Homo sapiens COPB1 Coatomer subunit beta [P53618] (entries 1 to 293 of 1174)

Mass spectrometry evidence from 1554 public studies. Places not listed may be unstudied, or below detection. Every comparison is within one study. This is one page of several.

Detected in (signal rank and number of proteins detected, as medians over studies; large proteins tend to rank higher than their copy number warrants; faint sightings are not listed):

* MDA-MB-231-LM2 cells; #44 of 5600 (1 study)
* NCI-H929 cells; #90 of 8500 (1 study)
* LM2 cells; #90 of 7400 (1 study)
* myospheres; #56 of 2500 (1 study)
* osteoblasts; #95 of 7100 (1 study)
* low-grade serous ovarian cancer cells; #73 of 3400 (1 study)
* SNU-C5 cells (Homo sapiens with Escherichia coli); #120 of 9100 (1 study)
* internal thoracic artery endothelial cells; #69 of 3000 (1 study)
* MCF7 and T47D cells; #110 of 7400 (1 study)
* SNU-C5 cells; #120 of 8000 (1 study)
* fibroblasts (Homo sapiens with Murine respirovirus); #130 of 7300 (1 study)
* SNU-423 cells; #120 of 6600 (1 study)
* MRC-5 cells (Homo sapiens with Simian adenovirus Y25 with Severe acute respiratory syndrome coronavirus 2); #120 of 5900 (1 study)
* TIG-3 cells; #130 of 6700 (1 study)
* NCI-H1568 cells; #140 of 7200 (1 study)
* lentoid bodies; #150 of 8700 (1 study)
* HFFF-TERT fibroblasts (Homo sapiens with human cytomegalovirus); #130 of 5800 (1 study)
* intestinal organoid monolayers (Homo sapiens with microbial community); #140 of 6300 (1 study)
* THP-1 macrophages (Homo sapiens with Vaccinia virus); #150 of 7200 (1 study)
* renal proximal tubular epithelial cells (Homo sapiens with BK polyomavirus); #170 of 7500 (1 study)
* 1BR3-hTERT cells; #160 of 7400 (1 study)
* meibomian gland carcinoma cells; #120 of 3800 (1 study)
* placenta barrier model; #160 of 7000 (1 study)
* D283 Med cells; #200 of 9600 (1 study)
* HCCLM3 cells; #160 of 5800 (1 study)
* head and neck squamous cell carcinoma tumor; #200 of 9200 (1 study)
* renal proximal tubular epithelial cells; #180 of 7500 (1 study)
* LS1034 cells; #180 of 7900 (1 study)
* urothelial tumoroids; #130 of 3800 (1 study)
* Panc 10.05 cells; #160 of 5500 (1 study)
* urothelial cells; #180 of 7500 (1 study)
* JJN-3 cells; #200 of 8400 (1 study)
* HFFF-TERT fibroblasts (Homo sapiens with Vaccinia virus); #180 of 6900 (2 studies, 170 to 180)
* RC-K8 cells; #190 of 7800 (1 study)
* urothelial cells (Homo sapiens with BK polyomavirus); #190 of 7500 (1 study)
* HFFF-TERT fibroblasts (Homo sapiens with Human betaherpesvirus 5); #180 of 7000 (2 studies, 170 to 200)
* HFFF-TERT fibroblasts; #180 of 6900 (2 studies, 180 to 190)
* T2 cells; #150 of 4700 (1 study)
* KBM-7 cells; #200 of 7500 (1 study)
* C-28/I2 cells; #150 of 3800 (1 study)
* BJ fibroblasts; #120 of 2500 (1 study)
* NALM-6 cells; #220 of 8100 (1 study)
* iPSC-derived neuronal cells; #210 of 7600 (1 study)
* osteosarcoma cells; #210 of 7100 (1 study)
* RERF-LC-KJ cells; #140 of 3300 (1 study)
* pericytes; #200 of 6500 (1 study)
* giant cell tumor of bone cells; #210 of 7000 (1 study)
* COR-L24 cells; #240 of 8500 (1 study)
* valve interstitial cells; #220 of 7600 (1 study)
* cancer cell lines; #220 of 6900 (2 studies, 170 to 260)
* SW1990 cells; #220 of 7000 (1 study)
* iPSC-derived astrocytes (Homo sapiens with JC polyomavirus); #230 of 7600 (1 study)
* HFFF2 cells (Homo sapiens with Human betaherpesvirus 5); #220 of 6800 (1 study)
* OCI-Ly1 cells; #230 of 7900 (1 study)
* prostate cancer organoids; #220 of 7100 (1 study)
* TT cells; #240 of 8100 (1 study)
* lymphoblastoid cells; #160 of 3600 (2 studies, 130 to 190)
* A549 cells (Homo sapiens with Simian adenovirus Y25 with Severe acute respiratory syndrome coronavirus 2); #220 of 6400 (1 study)
* urothelial tumor cells; #160 of 3700 (1 study)
* bone marrow mesenchymal stem cells; #170 of 4000 (3 studies, 86 to 670)
* HFFF2 cells; #220 of 6700 (1 study)
* liver sinusoidal endothelial cells; #230 of 6800 (1 study)
* kidney tubular epithelial cells; #270 of 9200 (1 study)
* retinal pigment epithelium; #240 of 7100 (1 study)
* cultured cancer cells; #260 of 8300 (1 study)
* A549-hACE2 cells (Homo sapiens with Severe acute respiratory syndrome coronavirus 2); #230 of 6700 (1 study)
* A549-hACE2 cells; #240 of 6700 (1 study)
* intestinal epithelial cell monolayers; #220 of 5500 (1 study)
* BJ-5ta cells; #230 of 6400 (1 study)
* bladder cancer cell lines; #200 of 4900 (1 study)
* NUGC cells; #140 of 2200 (1 study)
* H4 cells; #210 of 5100 (1 study)
* Hep3B2.1-7 cells; #240 of 6600 (1 study)
* TEX cells; #250 of 6800 (1 study)
* mesenchymal stem cells; #210 of 4800 (4 studies, 150 to 330)
* trophectoderm stem cells; #170 of 3000 (1 study)
* fibroblasts (Homo sapiens with human cytomegalovirus); #250 of 6600 (1 study)
* NCH82 cells; #160 of 2600 (1 study)
* N/TERT keratinocytes; #210 of 4700 (1 study)
* skeletal muscle myotubes; #180 of 3400 (2 studies, 66 to 300)
* SGBS preadipocytes; #160 of 2600 (1 study)
* hepatic stellate cells; #250 of 6400 (1 study)
* NCI-H838 cells; #180 of 3100 (1 study)
* LS180 cells; #330 of 11000 (1 study)
* HepAD38 cells; #210 of 4400 (1 study)
* 293T cells (Homo sapiens with Severe acute respiratory syndrome coronavirus 2); #280 of 7600 (1 study)
* MEL202 R625G-DEG cells; #290 of 7900 (1 study)
* Huh7 cells (Homo sapiens with MERS coronavirus); #270 of 6900 (1 study)
* HEL cells; #240 of 5500 (1 study)
* HFF cells infected with parasites (Toxoplasma gondii with Homo sapiens); #210 of 4000 (1 study)
* Huh7 cells (Homo sapiens with SARS coronavirus); #260 of 6500 (1 study)
* prostate tumor xenograft; #130 of 1500 (1 study)
* pericytes (Homo sapiens with Human immunodeficiency virus 1 with Severe acute respiratory syndrome coronavirus 2); #270 of 6500 (1 study)
* SCaBER cells; #240 of 5400 (1 study)
* cultured breast cell line; #280 of 6900 (1 study)
* BxPC-3 cells; #200 of 3300 (3 studies, 200 to 550)
* MDA-MB-468 cells; #260 of 5600 (5 studies, 60 to 470)
* UPMM2 cells; #190 of 3000 (1 study)
* PANC-1 and stellate cell co-culture; #160 of 2200 (1 study)
* ovarian clear cell carcinoma cells; #270 of 6100 (1 study)
* bone marrow stromal stem cells; #210 of 3700 (1 study)
* OKF6/TERT1 cells; #220 of 4100 (1 study)
* SU.86.86 cells; #310 of 7900 (1 study)
* HFF-1 cells (Homo sapiens with Human betaherpesvirus 5); #250 of 5100 (1 study)
* stem cell-derived cerebral organoids; #260 of 5600 (1 study)
* MRC-5 cells; #210 of 3500 (3 studies, 130 to 440)
* A-498 cells; #260 of 5300 (2 studies, 170 to 360)
* pericytes (Homo sapiens with Severe acute respiratory syndrome coronavirus 2); #290 of 6500 (1 study)
* hTERT RPE-1 cells; #310 of 7100 (3 studies, 140 to 410)
* iPSC-derived myoblasts; #280 of 5700 (1 study)
* UPMM3 cells; #210 of 3200 (1 study)
* GP2d cells; #300 of 6200 (1 study)
* MKN cells; #180 of 2200 (1 study)
* LM3 cells; #280 of 5300 (1 study)
* dermal lymphatic endothelial cells; #260 of 4600 (1 study)
* 1321N1 cells; #400 of 11000 (1 study)
* A673 cells; #300 of 5900 (2 studies, 220 to 370)
* enteroids; #310 of 6300 (1 study)
* bronchial epithelial cells (Homo sapiens with Severe acute respiratory syndrome-related coronavirus); #280 of 5400 (1 study)
* HLE-B3 cells; #270 of 4600 (1 study)
* pleura; #300 of 5500 (1 study)
* organotypic epidermis; #330 of 6700 (1 study)
* mesangial cells; #330 of 6800 (1 study)
* iPSC-derived neural cells; #370 of 8300 (1 study)
* KM12L4a cells; #310 of 5600 (1 study)
* THP-1 cells (Homo sapiens with Semliki Forest virus); #290 of 4900 (1 study)
* SD-1 cells; #310 of 5700 (1 study)
* Caco-2 cells (Homo sapiens with Severe acute respiratory syndrome coronavirus 2); #300 of 5100 (4 studies, 160 to 400)
* MM6 cells; #320 of 5900 (1 study)
* bronchial epithelial cells (Homo sapiens with Severe acute respiratory syndrome coronavirus 2); #300 of 5400 (1 study)
* naive pluripotent stem cells; #280 of 4300 (1 study)
* Mono-Mac-6 cells; #330 of 6000 (1 study)
* WM239A cells; #360 of 7200 (1 study)
* myoblasts (Homo sapiens with Zika virus); #240 of 3300 (1 study)
* PSN1 cells; #410 of 8900 (1 study)
* cervical squamous cell carcinoma cells; #350 of 6300 (1 study)
* SCC13 cells; #290 of 4400 (1 study)
* DKFZ-BT66 cells; #340 of 5700 (1 study)
* differentiated neural progenitor cells; #340 of 5900 (1 study)
* WPMY-1 cells; #250 of 3100 (1 study)
* U1 cells (Homo sapiens with Human immunodeficiency virus 1); #360 of 6400 (1 study)
* Huh7 cells (Homo sapiens with Severe acute respiratory syndrome coronavirus 2); #350 of 5900 (2 studies, 310 to 380)
* HPNE cells; #320 of 4900 (1 study)
* iPSC-derived cardiac cells; #380 of 6800 (1 study)
* Calu-3 cells (Homo sapiens with Severe acute respiratory syndrome coronavirus 2); #390 of 7400 (4 studies, 270 to 760)
* myoblasts; #240 of 2700 (2 studies, 230 to 240)
* 293T cells; #340 of 5400 (2 studies, 280 to 390)
* mammary epithelial and breast cancer cell lines; #300 of 4300 (1 study)
* pancreatic tumor epithelium; #260 of 3200 (1 study)
* OV81.2 cells; #400 of 7200 (1 study)
* GAMG cells; #390 of 7000 (2 studies, 360 to 420)
* bone marrow plasma cells; #330 of 4900 (2 studies, 230 to 420)
* PNT1A cells; #340 of 5300 (1 study)
* pancreatic duct-like organoids; #340 of 5200 (2 studies, 260 to 420)
* Patu-T cells; #250 of 2800 (1 study)
* SKOV3-IP1 cells; #370 of 6300 (1 study)
* WI-38 cells; #240 of 2500 (1 study)
* memory T cells; #350 of 5500 (1 study)
* NCI-H292 cells; #210 of 2000 (1 study)
* ovarian tumor; #400 of 7300 (3 studies, 320 to 510)
* HUVEC; #370 of 6000 (7 studies, 190 to 750)
* pancreas; #280 of 3600 (6 studies, 200 to 1300)
* ME-1 cells; #360 of 5800 (1 study)
* MFM223 and MDA-MB-231 cells; #400 of 6900 (1 study)
* iPSC-derived retinal pigment epithelium; #410 of 7600 (1 study)
* THP-1 cells (Homo sapiens with Mycobacterium marinum); #260 of 3100 (1 study)
* A549 cells (Homo sapiens with Influenza B virus); #350 of 5300 (1 study)
* THP-1 macrophages; #330 of 4800 (9 studies, middle half 250 to 510)
* KM12 cells; #360 of 5500 (2 studies, 290 to 420)
* peripheral blood mononuclear cells; #380 of 5900 (5 studies, 260 to 1200)
* AsPC-1 cells; #310 of 4000 (3 studies, 130 to 440)
* SW1710 cells; #250 of 2500 (1 study)
* fibroblasts; #380 of 5700 (6 studies, 120 to 600)
* hESC-derived organoids; #420 of 7200 (1 study)
* Ewing sarcoma xenograft tumors (Homo sapiens with Mus musculus); #370 of 5600 (1 study)
* HCA2 fibroblasts; #220 of 2000 (1 study)
* cancer-associated fibroblasts; #410 of 6700 (2 studies, 130 to 690)
* Flp-In T-REx 293 cells; #460 of 8300 (1 study)
* SiHa cells (Homo sapiens with Human papillomavirus type 16); #320 of 3900 (1 study)
* PC-3 cells; #380 of 5800 (10 studies, middle half 250 to 510)
* Hs 578T cells; #380 of 5600 (2 studies, 310 to 450)
* GSC456 glioblastoma stem cells; #420 of 7000 (1 study)
* KG-1a cells; #390 of 6000 (1 study)
* CD34+ hematopoietic stem/progenitor cells; #420 of 7000 (1 study)
* exocrine pancreas; #390 of 5800 (2 studies, 300 to 480)
* peripheral blood leukemia cells; #380 of 5600 (3 studies, 340 to 390)
* UM-UC-3 cells; #330 of 4100 (2 studies, 260 to 400)
* patient-derived tumoroids; #420 of 6600 (1 study)
* brain microvascular endothelial cells; #360 of 4900 (5 studies, 260 to 420)
* SKM-1 cells; #400 of 6000 (1 study)
* MKN45 cells; #260 of 2400 (1 study)
* NCI-H1975 cells; #380 of 5500 (2 studies, 230 to 540)
* oocytes; #230 of 1900 (1 study)
* OECM-1 cells; #420 of 6700 (1 study)
* colorectal cancer organoids; #360 of 4600 (4 studies, 140 to 420)
* endometrial stromal cells; #190 of 1300 (1 study)
* low-density neutrophils; #300 of 3200 (1 study)
* SaOS-2 cells; #390 of 5400 (2 studies, 140 to 640)
* peripheral blood AML blasts; #390 of 5500 (1 study)
* KYSE-270 cells; #480 of 8300 (1 study)
* podocytes; #270 of 2700 (2 studies, 230 to 320)
* aortic endothelial cells; #420 of 6100 (2 studies, 270 to 560)
* H292 cells; #220 of 1700 (1 study)
* SET-2 cells; #410 of 5900 (1 study)
* NUGC-4 cells; #260 of 2300 (1 study)
* ARPE-19 cells; #430 of 6600 (2 studies, 310 to 560)
* Tig120 fibroblasts; #310 of 3500 (1 study)
* coronary artery smooth muscle cells; #320 of 3600 (2 studies, 260 to 390)
* SQ20B cells; #300 of 3200 (1 study)
* HFE cells; #220 of 1700 (1 study)
* Ewing sarcoma cells; #460 of 7300 (1 study)
* A549 cells (Homo sapiens with Human adenovirus C serotype 5); #400 of 5600 (1 study)
* HFF-1 cells; #370 of 4700 (4 studies, 210 to 580)
* KURAMOCHI cells; #390 of 5100 (1 study)
* A1847 cells; #360 of 4400 (1 study)
* SCC61 cells; #320 of 3300 (1 study)
* tumor pericytes; #410 of 5600 (1 study)
* bone marrow stromal cells; #290 of 2800 (2 studies, 280 to 300)
* MDA-MB-231 cells; #360 of 4100 (40 studies, middle half 240 to 510)
* cardiac endothelial cells; #510 of 8400 (1 study)
* brain endothelial cells; #510 of 8500 (1 study)
* monocytes (Homo sapiens with Zika virus); #300 of 2800 (1 study)
* gastric cancer cell lines; #480 of 7500 (1 study)
* colon mucosa; #340 of 3700 (4 studies, 210 to 440)
* HEL92.1.7 cells; #420 of 5800 (1 study)
* RPE1 cells; #310 of 3000 (5 studies, 230 to 660)
* acute myeloid leukemia cells; #370 of 4300 (1 study)
* HaCaT cells (Homo sapiens with Human alphaherpesvirus 1); #430 of 5800 (1 study)
* cultured adipocytes; #430 of 6000 (1 study)
* EGI-1 cells; #430 of 5800 (1 study)
* H4 neuroglioma cells; #330 of 3500 (1 study)
* ERα-CALUX cells; #390 of 4700 (1 study)
* SUM159PT cells; #420 of 5600 (6 studies, 75 to 860)
* MO3.13 cells; #240 of 1800 (4 studies, 140 to 500)
* NCI-H1650 cells; #330 of 3300 (1 study)
* SK-OV-3 cells; #370 of 4400 (4 studies, 250 to 900)
* endothelial cells; #290 of 2700 (2 studies, 94 to 490)
* hTERT-BJ-5ta fibroblasts; #270 of 2300 (1 study)
* HBEC3-KT cells; #390 of 4600 (1 study)
* 451Lu cells; #360 of 4000 (1 study)
* kidney endothelial cells; #520 of 8500 (1 study)
* transplanted colon organoids; #390 of 4700 (1 study)
* UT-7 cells; #440 of 5900 (1 study)
* pancreatic tumor; #410 of 5100 (4 studies, 300 to 570)
* A549-ACE2 cells; #430 of 5700 (3 studies, 350 to 720)
* bone marrow mesenchymal stromal cells; #400 of 4800 (2 studies, 220 to 580)
* blood outgrowth endothelial cells; #520 of 8300 (1 study)
* Huh1 cells; #440 of 5900 (2 studies, 150 to 730)
* lung endothelial cells; #530 of 8500 (1 study)
* Caco-2 cells; #390 of 4500 (7 studies, 160 to 1700)
* A375 cells; #430 of 5600 (16 studies, middle half 390 to 630)
* skin fibroblasts; #360 of 3900 (10 studies, middle half 270 to 410)
* Capan-2 cells; #280 of 2400 (3 studies, 270 to 390)
* HFE145 cells; #280 of 2400 (1 study)
* pancreatic β-like cell spheroids; #280 of 2400 (1 study)
* triple-negative breast cancer cells; #280 of 2300 (1 study)
* ECRF24 cells; #340 of 3300 (1 study)
* colon goblet cells; #480 of 6800 (1 study)
* EOL-1 cells; #450 of 5900 (1 study)
* RPTEC/TERT1 cells; #340 of 3300 (2 studies)
* A549-ACE2 cells (Homo sapiens with Severe acute respiratory syndrome coronavirus 2); #440 of 5700 (3 studies, 330 to 710)
* macrophages; #360 of 3600 (2 studies, 230 to 480)
* HEK293A cells; #390 of 4400 (1 study)
* stem cell-derived cardiomyocyte aggregates; #370 of 4000 (1 study)
* T47D cells; #390 of 4300 (8 studies, middle half 260 to 480)
* LNCaP AI cells; #480 of 6700 (1 study)
* glioma stem cells; #500 of 7000 (3 studies, 400 to 740)
* iPSC-derived endothelial cells; #480 of 6700 (1 study)
* OVSAHO cells; #420 of 5000 (1 study)
* trophoblast stem cells; #430 of 5200 (2 studies, 190 to 670)
* cortical organoids; #420 of 4900 (4 studies, 280 to 1000)
* MCF7 cells; #380 of 4100 (38 studies, middle half 250 to 660)
* Expi293F cells; #350 of 3400 (1 study)
* PC-3 and PC-3M cells; #310 of 2600 (1 study)
* NB1 cells; #550 of 8300 (2 studies, 300 to 790)
* induced neurons; #460 of 5900 (5 studies, 230 to 1100)
* HCC827 cells; #400 of 4500 (2 studies, 260 to 540)
* ML-2 cells; #460 of 5800 (1 study)
* RKO cells; #440 of 5200 (9 studies, middle half 400 to 540)
* HEK293T cells (Homo sapiens with Severe acute respiratory syndrome coronavirus 2); #440 of 5200 (1 study)
* CD4+CCR6+ T cells; #420 of 5000 (1 study)
* QH cells; #360 of 3500 (1 study)
* metastatic pancreatic ductal adenocarcinoma tumor; #500 of 7000 (1 study)
* lung tumor; #420 of 4700 (5 studies, 99 to 840)
* OCI-AML5 cells; #470 of 5900 (1 study)
* cytotrophoblast progenitor cells; #330 of 2900 (1 study)
* hepatic progenitor cells; #360 of 3400 (1 study)
* epithelial cells; #330 of 2900 (1 study)
* HUVEC-CS cells; #470 of 5900 (1 study)
* Panc-1 cells; #460 of 5600 (8 studies, middle half 280 to 590)
* ES-2 cells; #430 of 4800 (1 study)
* HAP1 cells; #520 of 7000 (12 studies, middle half 370 to 600)
* HCT116 cells; #440 of 5100 (34 studies, middle half 360 to 580)